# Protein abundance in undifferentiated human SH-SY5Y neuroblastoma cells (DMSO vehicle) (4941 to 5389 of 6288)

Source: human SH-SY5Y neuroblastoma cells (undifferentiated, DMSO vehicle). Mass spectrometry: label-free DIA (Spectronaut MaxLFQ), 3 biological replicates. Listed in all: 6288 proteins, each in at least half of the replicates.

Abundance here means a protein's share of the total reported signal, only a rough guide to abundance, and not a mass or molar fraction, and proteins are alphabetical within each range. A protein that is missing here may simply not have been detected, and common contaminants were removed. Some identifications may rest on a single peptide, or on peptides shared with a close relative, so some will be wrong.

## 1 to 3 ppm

| Gene | Accession |
| --- | --- |
| ABCD1 | P33897 |
| ABL1 | P00519 |
| ABR | Q12979 |
| ACOX3 | O15254 |
| ACTR6 | Q9GZN1 |
| AFAP1 | Q8N556 |
| AHDC1 | Q5TGY3 |
| ALG11 | Q2TAA5 |
| AMY1B/AMY1C/AMY1A/… | P0DTE7 |
| AMZ2 | Q86W34 |
| ANAPC16 | Q96DE5 |
| ANAPC4 | Q9UJX5 |
| ANKMY2 | Q8IV38 |
| ANKZF1 | Q9H8Y5 |
| ANO8 | Q9HCE9 |
| ANXA1 | P04083 |
| AP3S2 | P59780 |
| APBA1 | Q02410 |
| ARID3A | Q99856 |
| ARMCX1 | Q9P291 |
| ASAP2 | O43150 |
| ASAP3 | Q8TDY4 |
| ASDURF | L0R819 |
| ATG9A | Q7Z3C6 |
| ATXN1L | P0C7T5 |
| AZI2 | Q9H6S1 |
| B2M | P61769 |
| B4GALT4 | O60513 |
| BABAM2 | Q9NXR7 |
| BAG3 | O95817 |
| BAK1 | Q16611 |
| BCAS3 | Q9H6U6 |
| BET1 | O15155 |
| BICRA | Q9NZM4 |
| BIRC2 | Q13490 |
| BNIP3 | Q12983 |
| BOLA3 | Q53S33 |
| BORCS6 | Q96GS4 |
| BRAF | A0A2R8Y8E0 |
| BRF1 | Q92994 |
| BRMS1 | Q9HCU9 |
| BRPF3 | Q9ULD4 |
| BTD | P43251 |
| C19orf12 | Q9NSK7 |
| C1GALT1C1 | Q96EU7 |
| C1QTNF3 | Q9BXJ4 |
| C2CD2L | O14523 |
| C2CD5 | Q86YS7 |
| C7orf25 | Q9BPX7 |
| CABIN1 | Q9Y6J0 |
| CACNB3 | P54284 |
| CAPN5 | O15484 |
| CARD9 | Q9H257 |
| CARMIL1 | Q5VZK9 |
| CBLB | Q13191 |
| CBX4 | O00257 |
| CCDC102A | Q96A19 |
| CCDC127 | Q96BQ5 |
| CCDC82 | Q8N4S0 |
| CCDC85C | A6NKD9 |
| CDC123 | O75794 |
| CDH6 | P55285 |
| CDK13 | Q14004 |
| CDK14 | O94921 |
| CDK5RAP1 | Q96SZ6 |
| CDKN1C | P49918 |
| CENPS | Q8N2Z9 |
| CEP350 | Q5VT06 |
| CEP43 | O95684 |
| CEP85 | Q6P2H3 |
| CETN2 | P41208 |
| CFAP36 | Q96G28 |
| CHCHD5 | Q9BSY4 |
| CHGB | P05060 |
| CHMP3 | Q9Y3E7 |
| CHN1 | P15882 |
| CINP | Q9BW66 |
| CLCN3 | P51790 |
| CLCN6 | P51797 |
| COL11A1 | P12107 |
| COL1A2 | P08123 |
| COL6A1 | P12109 |
| COL6A2 | P12110 |
| COMMD4 | Q9H0A8 |
| COPRS | Q9NQ92 |
| COQ8B | Q96D53 |
| CPXM1 | Q96SM3 |
| CRLF3 | Q8IUI8 |
| CRTC2 | Q53ET0 |
| CUL7 | Q14999 |
| CUTC | Q9NTM9 |
| CWC25 | Q9NXE8 |
| CWF19L2 | Q2TBE0 |
| D2HGDH | Q8N465 |
| DCAF10 | Q5QP82 |
| DDB2 | Q92466 |
| DDHD1 | Q8NEL9 |
| DENND6A | Q8IWF6 |
| DERL2 | Q9GZP9 |
| DGCR8 | Q8WYQ5 |
| DGUOK | Q16854 |
| DHX32 | Q7L7V1 |
| DIAPH2 | O60879 |
| DNPH1 | O43598 |
| DPP8 | Q6V1X1 |
| DROSHA | Q9NRR4 |
| DUS2 | Q9NX74 |
| DVL3 | Q92997 |
| DYM | Q7RTS9 |
| E2F4 | Q16254 |
| EEF2K | O00418 |
| EFEMP1 | Q12805 |
| EIF4E2 | O60573 |
| ELAVL2 | Q12926 |
| ELP4 | A0A1W2PNY4 |
| ELP5 | Q8TE02 |
| EMC10 | Q5UCC4 |
| EOGT | Q5NDL2 |
| EPC2 | Q52LR7 |
| ERF | P50548 |
| ESRRG | P62508 |
| ETNK1 | Q9HBU6 |
| EXOSC7 | Q15024 |
| FAHD2A | Q96GK7 |
| FAM117B | Q6P1L5 |
| FAM118B | Q9BPY3 |
| FAM177A1 | Q8N128 |
| FAM221A | A4D161 |
| FAP | Q12884 |
| FASTKD5 | Q7L8L6 |
| FBXW9 | Q5XUX1 |
| FCHO2 | Q0JRZ9 |
| FIRRM | Q9NSG2 |
| FKBPL | Q9UIM3 |
| FLT1 | P17948 |
| FOXJ3 | Q9UPW0 |
| FOXP4 | Q8IVH2 |
| FUCA2 | Q9BTY2 |
| FUT8 | Q9BYC5 |
| FYCO1 | Q9BQS8 |
| GAB1 | Q13480 |
| GABARAP | O95166 |
| GAL | P22466 |
| GALNS | P34059 |
| GALNT11 | Q8NCW6 |
| GATA4 | P43694 |
| GBP4 | Q96PP9 |
| GCFC2 | P16383 |
| GINS1 | Q14691 |
| GLUL | P15104 |
| GMEB2 | Q9UKD1 |
| GNPDA2 | Q8TDQ7 |
| GPATCH1 | Q9BRR8 |
| GRAMD4 | Q6IC98 |
| GTF2A1 | P52655 |
| GTPBP3 | Q969Y2 |
| GUCY1B1 | Q02153 |
| HACL1 | Q9UJ83 |
| HDAC9 | Q9UKV0 |
| HDHD3 | Q9BSH5 |
| HERC5 | Q9UII4 |
| HMMR | O75330 |
| HPS3 | Q969F9 |
| HSPA2 | P54652 |
| HUS1 | O60921 |
| ICOSLG | O75144 |
| ID2 | Q02363 |
| IFRD2 | Q12894 |
| IGFALS | P35858 |
| ING4 | Q9UNL4 |
| INO80C | Q6PI98 |
| INO80E | Q8NBZ0 |
| INPP4A | Q96PE3 |
| INTS8 | Q75QN2 |
| IPO13 | O94829 |
| IRF6 | O14896 |
| ITSN2 | Q9NZM3 |
| JADE1 | Q6IE81 |
| KANSL2 | Q9H9L4 |
| KAT5 | Q92993 |
| KATNIP | O60303 |
| KBTBD2 | Q8IY47 |
| KBTBD4 | Q9NVX7 |
| KCTD1 | A0A2U3U043 |
| KCTD10 | Q9H3F6 |
| KDM5C | P41229 |
| KIAA1755 | Q5JYT7 |
| KIAA2013 | Q8IYS2 |
| KIF18B/KIF18A | Q86Y91 |
| KMT2B | Q9UMN6 |
| L3HYPDH | Q96EM0 |
| LACTB | P83111 |
| LAGE3 | Q14657 |
| LAMA5 | O15230 |
| LATS1 | O95835 |
| LIG4 | P49917 |
| LIN28B | A0A1B0GVD3 |
| LIN37 | Q96GY3 |
| LIPA | P38571 |
| LSM2 | Q9Y333 |
| LYRM4 | Q9HD34 |
| LYSMD1 | Q96S90 |
| MADD | Q8WXG6 |
| MAP3K3 | Q99759 |
| MAP3K4 | Q9Y6R4 |
| MAP9 | Q49MG5 |
| MAPT | P10636 |
| MARK1 | Q9P0L2 |
| MBIP | Q9NS73 |
| MCM10 | Q7L590 |
| MCRS1 | Q96EZ8 |
| MCTP2 | Q6DN12 |
| MED10 | Q9BTT4 |
| MED21 | Q13503 |
| METTL26 | Q96S19 |
| MEX3C | Q5U5Q3 |
| MFGE8 | Q08431 |
| MGA | Q8IWI9 |
| MIA2 | Q96PC5 |
| MICALL1 | Q8N3F8 |
| MIF4GD | A9UHW6 |
| MINAR1 | Q9UPX6 |
| MOSPD2 | Q8NHP6 |
| MPDZ | O75970 |
| MPLKIP | Q8TAP9 |
| MRPL20 | Q9BYC9 |
| MRPL27 | Q9P0M9 |
| MRPL33 | O75394 |
| MRPS18C | Q9Y3D5 |
| MRRF | Q96E11 |
| MSL1 | Q68DK7 |
| MTFP1 | Q9UDX5 |
| MTHFSD | Q2M296 |
| MTMR3 | Q13615 |
| MVB12B | Q9H7P6 |
| MVP | Q14764 |
| NARF | Q9UHQ1 |
| NAT9 | Q9BTE0 |
| NCKIPSD | Q9NZQ3 |
| NECTIN2 | Q92692 |
| NEFH | P12036 |
| NEK1 | Q96PY6 |
| NF2 | P35240 |
| NFAT5 | O94916 |
| NFXL1 | Q6ZNB6 |
| NFYC | Q13952 |
| NGRN | Q9NPE2 |
| NHSL2 | Q5HYW2 |
| NOL4L | Q96MY1 |
| NOL8 | Q76FK4 |
| NPY | P01303 |
| NQO2 | P16083 |
| NRBF2 | Q96F24 |
| NSD3 | Q9BZ95 |
| NUDT12 | Q9BQG2 |
| OCC1 | Q8TAD7 |
| OLFML3 | Q9NRN5 |
| OS9 | Q13438 |
| OSBPL11 | Q9BXB4 |
| OVCA2 | Q8WZ82 |
| OXNAD1 | Q96HP4 |
| PAAT | Q9H8K7 |
| PAGR1 | Q9BTK6 |
| PALM3 | A6NDB9 |
| PALS1 | Q8N3R9 |
| PAN2 | Q504Q3 |
| PANX1 | Q96RD7 |
| PAPOLG | Q9BWT3 |
| PARD6G/PARD6B/PARD6A | Q9BYG4 |
| PARP2 | Q9UGN5 |
| PATZ1 | Q9HBE1 |
| PCDH9 | Q9HC56 |
| PCIF1 | Q9H4Z3 |
| PCMTD2 | Q9NV79 |
| PEX13 | Q92968 |
| PGM2L1 | Q6PCE3 |
| PHKB | Q93100 |
| PIGG | Q5H8A4 |
| PIGU | Q9H490 |
| PIK3CA | P42336 |
| PIP5K1A | Q99755 |
| PLA2G15 | Q8NCC3 |
| PLEKHM2 | Q8IWE5 |
| PLEKHO1 | Q53GL0 |
| PLS1 | Q14651 |
| PLXDC2 | Q6UX71 |
| PNMA2 | Q9UL42 |
| POLG | P54098 |
| POLR1F | Q3B726 |
| POLR3H | Q9Y535 |
| POMGNT1 | Q8WZA1 |
| PPFIA3 | O75145 |
| PPHLN1 | Q8NEY8 |
| PPM1E | Q8WY54 |
| PPP3CC | P48454 |
| PPP4R3B | Q5MIZ7 |
| PPP6R2 | O75170 |
| PRMT7 | A0A6Q8PFP4 |
| PRR14L | Q5THK1 |
| PRR36 | Q9H6K5 |
| PTPRS | Q13332 |
| PTS | Q03393 |
| PTX3 | P26022 |
| PWWP3A | Q2TAK8 |
| PXMP2 | Q9NR77 |
| RAB22A | Q9UL26 |
| RAB30 | Q15771 |
| RAB3C | Q96E17 |
| RAD1 | O60671 |
| RAD51C | O43502 |
| RASA3 | Q14644 |
| RBM20 | Q5T481 |
| RBM45 | Q8IUH3 |
| RBMXL1 | Q96E39 |
| RBPMS | Q93062 |
| RBSN | Q9H1K0 |
| RC3H2 | Q9HBD1 |
| RECQL5 | O94762 |
| REPIN1 | Q9BWE0 |
| RER1 | O15258 |
| RERE | Q9P2R6 |
| RETREG2 | Q8NC44 |
| RFX3 | P48380 |
| RFX7 | Q2KHR2 |
| RGL2 | O15211 |
| RGS12 | O14924 |
| RHOBTB3 | O94955 |
| RINT1 | Q6NUQ1 |
| RIOX1 | Q9H6W3 |
| RMC1 | Q96DM3 |
| RNF13 | O43567 |
| RNF31 | Q96EP0 |
| RPEL1/RPE | Q2QD12 |
| RPF1 | Q9H9Y2 |
| RPIA | P49247 |
| RPL26L1 | Q9UNX3 |
| RPP25L | Q8N5L8 |
| RRAGC | Q9HB90 |
| RSBN1 | Q5VWQ0 |
| S100A13 | Q99584 |
| SAR1B | Q9Y6B6 |
| SARDH | Q9UL12 |
| SASS6 | Q6UVJ0 |
| SCAPER | Q9BY12 |
| SCN5A | Q14524 |
| SCO2 | O43819 |
| SDHD | O14521 |
| SECISBP2L | Q93073 |
| SELENON | Q9NZV5 |
| SELENOO | Q9BVL4 |
| SENP6 | Q9GZR1 |
| SEPTIN5 | Q99719 |
| SGTB | Q96EQ0 |
| SHOC2 | Q9UQ13 |
| SIPA1L1 | O43166 |
| SIX5 | Q8N196 |
| SKA2 | Q8WVK7 |
| SLC12A4 | Q9UP95 |
| SLC27A3 | Q5K4L6 |
| SLC39A6 | Q13433 |
| SLC5A6 | Q9Y289 |
| SLC67A1 | Q96BI1 |
| SLC7A6 | Q92536 |
| SLC7A6OS | Q96CW6 |
| SMARCA2 | P51531 |
| SMIM12 | Q96EX1 |
| SMYD5 | Q6GMV2 |
| SNX18 | Q96RF0 |
| SP3 | Q02447 |
| SPA17 | Q15506 |
| SPARC | P09486 |
| SPATA20 | Q8TB22 |
| SPG7 | Q9UQ90 |
| SSBP4 | Q9BWG4 |
| STARD3 | J3QS10 |
| TADA1 | Q96BN2 |
| TAX1BP3 | O14907 |
| TBC1D22A | Q8WUA7 |
| TECPR1 | Q7Z6L1 |
| TFCP2 | Q12800 |
| TGFBRAP1 | Q8WUH2 |
| THNSL1 | Q8IYQ7 |
| TJAP1 | Q5JTD0 |
| TMED8 | Q6PL24 |
| TMEM119 | Q4V9L6 |
| TMEM132A | Q24JP5 |
| TMEM209 | Q96SK2 |
| TNS1 | Q9HBL0 |
| TOGARAM2 | Q6ZUX3 |
| TOMM40L | Q969M1 |
| TRADD | Q15628 |
| TRAF5 | O00463 |
| TRIM4 | Q9C037 |
| TRMT11 | Q7Z4G4 |
| TRMT61A | Q96FX7 |
| TTC8 | Q8TAM2 |
| TTC9C | Q8N5M4 |
| TTI2 | Q6NXR4 |
| TTK | P33981 |
| TTL | Q8NG68 |
| TUBA4A | P68366 |
| TUT4 | Q5TAX3 |
| UBE2J1 | Q9Y385 |
| UBXN6 | Q9BZV1 |
| UFSP2 | Q9NUQ7 |
| UHRF2 | Q96PU4 |
| ULK3 | Q6PHR2 |
| UNC13B | O14795 |
| UNC5B | Q8IZJ1 |
| UNK | Q9C0B0 |
| UQCC3 | Q6UW78 |
| UQCC4 | Q4G0I0 |
| UQCC5 | Q8WVI0 |
| UQCC6 | Q69YU5 |
| UQCRQ | O14949 |
| USP12/USP46 | O75317 |
| USP3 | Q9Y6I4 |
| USP34 | Q70CQ2 |
| USP36 | Q9P275 |
| VAMP4 | O75379 |
| VARS2 | A0A0A0MTG1 |
| VPS8 | Q8N3P4 |
| WASHC2C | Q9Y4E1 |
| WDCP | Q9H6R7 |
| WDR13 | Q9H1Z4 |
| WDR45B | Q5MNZ6 |
| WDR76 | Q9H967 |
| WDR91 | A4D1P6 |
| WRAP73 | Q9P2S5 |
| YBX2 | Q9Y2T7 |
| YEATS2 | Q9ULM3 |
| YIF1A | O95070 |
| YIPF1 | Q9Y548 |
| ZBED1 | O96006 |
| ZBTB10 | Q96DT7 |
| ZBTB33 | Q86T24 |
| ZBTB40 | Q9NUA8 |
| ZCCHC17 | Q9NP64 |
| ZNF143 | P52747 |
| ZNF280C | Q8ND82 |
| ZNF316 | A6NFI3 |
| ZNF446 | Q9NWS9 |
| ZNF536 | O15090 |
| ZNF579 | Q8NAF0 |
| ZNF768 | Q9H5H4 |
| ZNHIT6 | Q9NWK9 |
| ZSCAN21 | Q9Y5A6 |
| ZSCAN25 | Q6NSZ9 |
| ZZZ3 | Q8IYH5 |